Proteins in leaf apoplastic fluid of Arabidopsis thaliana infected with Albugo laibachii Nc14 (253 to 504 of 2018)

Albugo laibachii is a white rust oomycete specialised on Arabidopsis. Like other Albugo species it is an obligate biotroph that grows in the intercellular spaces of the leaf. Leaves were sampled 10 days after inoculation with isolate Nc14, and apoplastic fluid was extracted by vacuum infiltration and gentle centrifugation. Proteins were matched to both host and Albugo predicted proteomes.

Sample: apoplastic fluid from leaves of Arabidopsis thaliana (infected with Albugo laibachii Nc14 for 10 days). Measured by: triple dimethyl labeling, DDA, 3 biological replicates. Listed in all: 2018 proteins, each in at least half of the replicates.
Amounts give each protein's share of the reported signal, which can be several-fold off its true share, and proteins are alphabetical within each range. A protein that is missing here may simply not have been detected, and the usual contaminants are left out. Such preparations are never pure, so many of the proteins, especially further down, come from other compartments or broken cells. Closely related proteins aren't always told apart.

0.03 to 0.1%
ACO2 (Aconitate hydratase 2, mitochondrial) [Q94A28]; ACO3 (Aconitate hydratase 3, mitochondrial) [Q9SIB9]; ACT2/ACT8 (Actin-2) [Q96292]; ADK1 (Adenosine kinase 1) [Q9SF85]; AGT1 (Serine--glyoxylate aminotransferase) [Q56YA5]; ALAAT1 (Alanine aminotransferase 1, mitochondrial) [F4I7I0]; ALDH2B4 (Aldehyde dehydrogenase family 2 member B4, mitochondrial) [Q9SU63]; ALDH7B4 (Aldehyde dehydrogenase family 7 member B4) [Q9SYG7]; AlNc14C19G1933 (unnamed protein product) [CCI40247.1] from Albugo laibachii; AlNc14C23G2317 [CCI47769.1] from Albugo laibachii; AlNc14C41G3535 (Tubulin) [CCI45498.1] from Albugo laibachii; AMY1 (Alpha-amylase 1) [Q8VZ56]; APM1 (Aminopeptidase M1) [Q8VZH2]; At1g04420 (NAD(P)-linked oxidoreductase superfamily protein) [Q8VZ23]; At1g08110 (Lactoylglutathione lyase) [Q8H0V3]; At1g13930 (Nodulin-related protein 2) [Q9XI93]; At1g30720 (Berberine bridge enzyme-like 10) [Q9SA87]; At1g53070 (Lectin-like protein At1g53070) [Q9LNN2]; At1g57720 (Probable elongation factor 1-gamma 2) [Q9FVT2]; At1g79720 (At1g79720) [Q8RX60]; At2g04690 (Pyridoxamine 5-phosphate oxidase family protein) [F4IFA9]; At2g32520 (Alpha/beta-Hydrolases superfamily protein) [O80889]; At2g44790 (Uclacyanin-2) [O80517]; At3g02730 (Thioredoxin F1, chloroplastic) [Q9XFH8]; At3g26380 (Alpha-galactosidase) [F4JCI4]; At3g62110 (AT3g62110) [Q9FPJ2]; At4g12290 (Amine oxidase) [A0A1P8B956].
At4g18440 (Adenylosuccinate lyase) [Q8RY94]; At4g31140 (Glucan endo-1,3-beta-glucosidase 5) [Q9M088]; At4g36195 (Prolyl carboxypeptidase like protein) [Q683F9]; At4g39970 (Haloacid dehalogenase-like hydrolase domain-containing protein At4g39970) [Q680K2]; At5g06290 (2-Cys peroxiredoxin BAS1-like, chloroplastic) [Q9C5R8]; At5g07030 (Eukaryotic aspartyl protease family protein) [F4K5B9]; At5g18470 (Curculin-like (Mannose-binding) lectin family protein) [Q94K76]; At5g34940 (Heparanase-like protein 3) [Q9FZP1]; At5g49215 (Pectin lyase-like superfamily protein) [Q0WMI7]; At5g58330 (Malate dehydrogenase [NADP], chloroplastic) [Q8H1E2]; At5g66530 (Glucose-6-phosphate 1-epimerase) [A0A1P8BDF7]; atpB (ATP synthase subunit beta, chloroplastic) [P19366]; BCCP1 (Biotin carboxyl carrier protein of acetyl-CoA carboxylase 1, chloroplastic) [Q42533]; BGAL3 (Beta-galactosidase 3) [Q9SCV9]; BIP2 (Heat shock 70 kDa protein BIP2) [Q39043]; CAT2 (Catalase-2) [P25819]; CATHB3 (Cathepsin B-like protease 3) [Q94K85]; CBBY (CBBY-like protein) [Q94K71]; CCI39433.1 (unnamed protein product) from Albugo laibachii; CCI39712.1 (unnamed protein product) from Albugo laibachii; CCI39767.1 (unnamed protein product) from Albugo laibachii; CCI40932.1 (unnamed protein product) from Albugo laibachii; CCI45143.1 (unnamed protein product) from Albugo laibachii; CCI46471.1 (unnamed protein product) from Albugo laibachii; CCI48056.1 (unnamed protein product) from Albugo laibachii; COR47 (Dehydrin COR47) [P31168]; CRT1 (Calreticulin-1) [O04151].
CSD3 (Superoxide dismutase [Cu-Zn] 3) [Q9FK60]; CuAOalpha2 (Amine oxidase [copper-containing] alpha 2, peroxisomal) [F4IAX0]; CuAOalpha3 (Amine oxidase [copper-containing] alpha 3, peroxisomal) [F4IAX1]; CWINV1 (Beta-fructofuranosidase, insoluble isoenzyme CWINV1) [Q43866]; CYN (Cyanate hydratase) [O22683]; CYS5 (Cysteine proteinase inhibitor 5) [Q41916]; CYTC-1 (Cytochrome c-1) [O23138]; DAP (LL-diaminopimelate aminotransferase, chloroplastic) [Q93ZN9]; EBM (Mannosylglycoprotein endo-beta-mannosidase) [Q75W54]; EP3 (Endochitinase EP3) [Q9M2U5]; ERD14 (Dehydrin ERD14) [P42763]; ESM1 (GDSL esterase/lipase ESM1) [Q9LJG3]; EXL4 (Protein EXORDIUM-like 4) [Q9FY71]; EXLA1 (Expansin-like A1) [Q9LZT4]; EXPA8 (Expansin-A8) [O22874]; F26G5_50 (At3g44100) [Q9LXQ2]; FBA5 (Fructose-bisphosphate aldolase 5, cytosolic) [O65581]; FBA6 (Fructose-bisphosphate aldolase 6, cytosolic) [Q9SJQ9]; FKBP16-3 (Peptidyl-prolyl cis-trans isomerase FKBP16-3, chloroplastic) [O22870]; FUC1 (Alpha-L-fucosidase 1) [Q8GW72]; GAD2 (Glutamate decarboxylase 2) [Q42472]; GGT1 (Glutathione hydrolase 1) [Q8VYW6]; GLDP2 (Glycine dehydrogenase (decarboxylating) 2, mitochondrial) [O80988]; GPX6 (Probable phospholipid hydroperoxide glutathione peroxidase 6, mitochondrial) [O48646]; GRF1 (14-3-3-like protein GF14 chi) [P42643]; GRF10 (14-3-3-like protein GF14 epsilon) [P48347]; GSTF9 (Glutathione S-transferase F9) [O80852].
GSTL3 (Glutathione S-transferase L3) [Q9LZ06]; HEMC (Porphobilinogen deaminase, chloroplastic) [Q43316]; HEXO1 (Beta-hexosaminidase 1) [A7WM73]; HEXO3 (Beta-hexosaminidase 3) [Q8L7S6]; HSP70-10 (Heat shock 70 kDa protein 10, mitochondrial) [Q9LDZ0]; LOS1 (Elongation factor 2) [Q9ASR1]; LRK10L-2.6 (Protein SUPPRESSOR OF NPR1-1 CONSTITUTIVE 4) [D7SFH9]; LYM2 (LysM domain-containing GPI-anchored protein 2) [O23006]; MDAR2 (Monodehydroascorbate reductase 2) [Q93WJ8]; ML3 (MD-2-related lipid-recognition protein 3) [Q9FF98]; MS2 (5-methyltetrahydropteroyltriglutamate--homocysteine methyltransferase 2) [Q9SRV5]; NDPK2 (Nucleoside diphosphate kinase II, chloroplastic) [O64903]; NIT1 (Nitrilase 1) [P32961]; NSP1 (Thiohydroximate-O-sulfate sulfur/sulfate-lyase (nitrile-forming) NSP1) [Q9SDM9]; NUDT3 (Nudix hydrolase 3) [Q8L831]; OOP (Organellar oligopeptidase A, chloroplastic/mitochondrial) [Q94AM1]; OPR1 (12-oxophytodienoate reductase 1) [Q8LAH7]; PAA2 (Proteasome subunit alpha type-6-B) [O81147]; PAB1 (Proteasome subunit alpha type-2-A) [O23708]; PAC1 (Proteasome subunit alpha type-4-A) [O81148]; PAD1 (Proteasome subunit alpha type-7-A) [P30186]; PAE1 (Proteasome subunit alpha type-5-A) [O81149]; PAE12 (Pectin acetylesterase 12) [Q9SFF6]; PAE9 (Pectin acetylesterase 9) [B9DFR3]; PAF1 (Proteasome subunit alpha type-1-A) [P34066]; PAP2 (Probable inactive purple acid phosphatase 2) [Q9LMG7]; PATL1 (Patellin-1) [Q56WK6].
PATL2 (Patellin-2) [Q56ZI2]; PBA1 (Proteasome subunit beta type-6) [Q8LD27]; PBF1 (Proteasome subunit beta type-1) [P42742]; PBG1 (Proteasome subunit beta type-4) [Q7DLR9]; PER47 (Peroxidase 47) [Q9SZB9]; PGI1 (Glucose-6-phosphate isomerase 1, chloroplastic) [Q8H103]; PGIC (Glucose-6-phosphate isomerase, cytosolic) [P34795]; PGK1 (Phosphoglycerate kinase 1, chloroplastic) [Q9LD57]; PGM2 (Probable 2,3-bisphosphoglycerate-independent phosphoglycerate mutase 2) [Q9M9K1]; PRF2 (Profilin-2) [Q42418]; PSBQ1 (Oxygen-evolving enhancer protein 3-1, chloroplastic) [Q9XFT3]; PSBQ2 (Oxygen-evolving enhancer protein 3-2, chloroplastic) [Q41932]; PURA (Adenylosuccinate synthetase, chloroplastic) [Q96529]; PYR4 (Dihydroorotase, mitochondrial) [O04904]; RBG7 (Glycine-rich RNA-binding protein 7) [Q03250]; RCA (Ribulose bisphosphate carboxylase/oxygenase activase, chloroplastic) [P10896]; RPE (Ribulose-5-phosphate-3-epimerase, chloroplastic) [Q9SAU2]; rpl14 (Large ribosomal subunit protein uL14c) [P56792]; RRF (Ribosome-recycling factor, chloroplastic) [Q9M1X0]; SBT1.8 (Subtilisin-like protease SBT1.8) [Q9ZUF6]; SCPL42 (Serine carboxypeptidase-like 42) [Q9FH05]; SCPL48 (Serine carboxypeptidase-like 48) [Q56WF8]; SCPL51 (Serine carboxypeptidase-like 51) [Q67Y83]; SCPL8 (Serine carboxypeptidase-like 8) [Q8RUW5]; SKS17 (AT5g66920/MUD21_18) [Q8LPS9]; SOX (Sulfite oxidase) [Q9S850]; T20H2.2 (Thioredoxin superfamily protein) [Q8W456].
T24D18.18 (Nuclear protein) [Q9S9M7]; T31J12.3 (T31J12.3 protein) [Q9ZPZ4]; TBL37 (Protein trichome birefringence-like 37) [O22960]; TPP2 (Tripeptidyl-peptidase 2) [F4JVN6]; VHA-B1/VHA-B3 (V-type proton ATPase subunit B1) [P11574]; VHA-E1 (V-type proton ATPase subunit E1) [Q39258]; XYN5 (Endo-1,4-beta-xylanase 5) [A0A1P8B8F8].

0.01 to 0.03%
ACLB-1 (ATP-citrate synthase beta chain protein 1) [Q9C522]; ADG2 (Glucose-1-phosphate adenylyltransferase large subunit 1, chloroplastic) [P55229]; AGAL3 (Alpha-galactosidase 3) [Q8VXZ7]; AIG2B (Protein AIG2 B) [Q9MBH2]; ALDH6B2 (Methylmalonate-semialdehyde dehydrogenase [acylating], mitochondrial) [Q0WM29]; APS1 (Glucose-1-phosphate adenylyltransferase small subunit, chloroplastic) [P55228]; At1g09640 (Probable elongation factor 1-gamma 1) [O04487]; At1g48750 (Bifunctional inhibitor/lipid-transfer protein/seed storage 2S albumin superfamily protein) [Q94AQ3]; At1g74260 (Probable phosphoribosylformylglycinamidine synthase, chloroplastic/mitochondrial) [Q9M8D3]; At2g19940 (Probable N-acetyl-gamma-glutamyl-phosphate reductase, chloroplastic) [Q93Z70]; At2g34810 (Berberine bridge enzyme-like 16) [O64745]; At2g38870 (Putative protease inhibitor) [Q9ZV18]; At2g43945 (Cysteine sulfinate desulfinase/cysteine desulfurase and related enzymes) [F4IT21]; At3g14920 (Peptide-N4-(N-acetyl-beta-glucosaminyl)asparagine amidase A protein) [Q9LKB2]; At3g58610 (Ketol-acid reductoisomerase, chloroplastic) [Q05758]; At4g13360 (3-hydroxyisobutyryl-CoA hydrolase-like protein 3, mitochondrial) [Q9T0K7]; At4g16260 (Probable glucan endo-1,3-beta-glucosidase At4g16260) [Q8VZJ2]; At4g24350 (Phosphorylase superfamily protein) [Q94K59]; At4g29260 (Acid phosphatase-like protein) [Q9M0F5]; At4g32940 (Vacuolar-processing enzyme gamma-isozyme) [Q39119]; At4g36945 (PLC-like phosphodiesterases superfamily protein) [F4JQJ7]; At5g10770 (Aspartyl protease family protein At5g10770) [Q8S9J6]; At5g36210 (Alpha/beta-Hydrolases superfamily protein) [F4K2Y3]; At5g44400 (Berberine bridge enzyme-like 26) [Q9FKU8].
At5g53850 (Probable bifunctional methylthioribulose-1-phosphate dehydratase/enolase-phosphatase E1) [Q9FN41]; At5g57330 (Glucose-6-phosphate 1-epimerase) [Q9LVC5]; AXS1 (UDP-D-apiose/UDP-D-xylose synthase 1) [Q9ZUY6]; BCB (Blue copper protein) [Q07488]; BGAL12 (Beta-galactosidase 12) [Q9SCV0]; C/VIF1 (Cell wall / vacuolar inhibitor of fructosidase 1) [F4HWQ8]; CBR2 (NADH-cytochrome b5 reductase-like protein) [P83291]; CCI40057.1 (unnamed protein product) from Albugo laibachii; CCI40112.1 (unnamed protein product) from Albugo laibachii; CCI40616.1 (unnamed protein product) from Albugo laibachii; CCI42487.1 (unnamed protein product) from Albugo laibachii; CCI43221.1 (unnamed protein product) from Albugo laibachii; CCI44897.1 (unnamed protein product) from Albugo laibachii; CDSP32 (Thioredoxin-like protein CDSP32, chloroplastic) [Q9SGS4]; CML13 (Probable calcium-binding protein CML13) [Q94AZ4]; CPN20 (20 kDa chaperonin, chloroplastic) [O65282]; CRT2 (Calreticulin-2) [Q38858]; CYTB5-E (Cytochrome b5 isoform E) [Q42342]; DAP1 (AT5g60160/f15l12_20) [Q9LST0]; DHAD (Dihydroxy-acid dehydratase, chloroplastic) [Q9LIR4]; DHAR3 (Glutathione S-transferase DHAR3, chloroplastic) [Q8LE52]; DIR6 (Dirigent protein 6) [Q9SUQ8]; ENODL17 (Early nodulin-like protein 17) [Q39131]; ERD10 (Dehydrin ERD10) [P42759].
EXPA1 (Expansin-A1) [Q9C554]; EXPA11 (Expansin-A11) [Q9LNU3]; F15K9.16 (Eukaryotic aspartyl protease family protein) [Q9ZVS5]; FLR1 (Leucine-rich repeat protein FLOR 1) [Q9LH52]; FOX2 (Berberine bridge enzyme-like 4) [Q9FZC5]; GDH1 (Glutamate dehydrogenase 1) [Q43314]; GDPDL4 (Glycerophosphodiester phosphodiesterase GDPDL4) [Q9FJ62]; GLX2-2 (Hydroxyacylglutathione hydrolase cytoplasmic) [O24496]; GLY3 (Persulfide dioxygenase ETHE1 homolog, mitochondrial) [Q9C8L4]; GRP3 (Glycine-rich protein 3) [Q9SL15]; GRXS12 (Monothiol glutaredoxin-S12, chloroplastic) [Q8LBS4]; GSA2 (Glutamate-1-semialdehyde 2,1-aminomutase 2, chloroplastic) [Q42522]; GSTU17 (Glutathione S-transferase U17) [Q9FUS8]; GSTU20 (Glutathione S-transferase U20) [Q8L7C9]; HBP1 (At1g17100) [Q9SHG8]; HEME2 (Uroporphyrinogen decarboxylase 2, chloroplastic) [O22886]; HISN8 (Histidinol dehydrogenase, chloroplastic) [Q9C5U8]; KTI4 (Kunitz trypsin inhibitor 4) [Q8RXD5]; LAP2 (Leucine aminopeptidase 2, chloroplastic) [Q944P7]; MET1 (Protein MET1, chloroplastic) [Q94BS2]; MLP43 (MLP-like protein 43) [Q9SSK5]; MPA24.11 (At5g65760) [Q1JPM1]; MTHFR1 (Methylenetetrahydrofolate reductase (NADH) 1) [Q9SE60]; NTR2 (Thioredoxin reductase 2) [Q39242].
OPR3 (12-oxophytodienoate reductase 3) [Q9FUP0]; PAG1 (Proteasome subunit alpha type-3) [O23715]; PBD2 (Proteasome subunit beta type-2-B) [O24633]; PBE1 (Proteasome subunit beta type-5-A) [O23717]; PER39 (Peroxidase 39) [Q9SUT2]; PER50 (Peroxidase 50) [Q43731]; PER51 (Peroxidase 51) [Q9SZE7]; PGK3 (Phosphoglycerate kinase 3, cytosolic) [Q9SAJ4]; PIP1-2 (Aquaporin PIP1-2) [Q06611]; PIP2-1 (Aquaporin PIP2-1) [P43286]; PK (Pyridoxal kinase) [Q8W1X2]; PME3 (Pectinesterase/pectinesterase inhibitor 3) [O49006]; PME44 (Probable pectinesterase/pectinesterase inhibitor 44) [Q9SMY7]; PME51 (Probable pectinesterase/pectinesterase inhibitor 51) [Q9LXD9]; PNSL5 (Photosynthetic NDH subunit of lumenal location 5, chloroplastic) [Q9ASS6]; PPDK (Pyruvate, phosphate dikinase 1, chloroplastic) [O23404]; PRF1 (Profilin-1) [Q42449]; PRXIIE (Peroxiredoxin-2E, chloroplastic) [Q949U7]; psaD1/PSAD2 (Photosystem I reaction center subunit II-1, chloroplastic) [Q9S7H1]; PSBO2 (Oxygen-evolving enhancer protein 1-2, chloroplastic) [Q9S841]; RAN1/RAN3/RAN2 (GTP-binding nuclear protein Ran-1) [P41916]; RGP2 (UDP-arabinopyranose mutase 2) [Q9LFW1]; RNS1 (Ribonuclease 1) [P42813]; SBT3.5 (Subtilisin-like protease SBT3.5) [Q9MAP7].
SCPL46 (Serine carboxypeptidase-like 46) [Q8VY01]; SFGH (S-formylglutathione hydrolase) [Q8LAS8]; SHM4 (Serine hydroxymethyltransferase 4) [O23254]; SIR (Assimilatory sulfite reductase (ferredoxin), chloroplastic) [Q9LZ66]; SPI-1 (At1g71950) [Q9C8W7]; SUMO1 (Small ubiquitin-related modifier 1) [P55852]; T16L4.190 (Alkaline-phosphatase-like family protein) [Q9SU83]; TIM (Triosephosphate isomerase, chloroplastic) [Q9SKP6]; TRR14 (At4g10300) [Q9SV91]; TRX5 (Thioredoxin H5) [Q39241]; UGP1 (UTP--glucose-1-phosphate uridylyltransferase 1) [P57751]; UVR8 (Ultraviolet-B receptor UVR8) [Q9FN03]; XK2 (Xylulose kinase 2) [Q949W8]; XTH22 (Xyloglucan endotransglucosylase/hydrolase protein 22) [Q38857].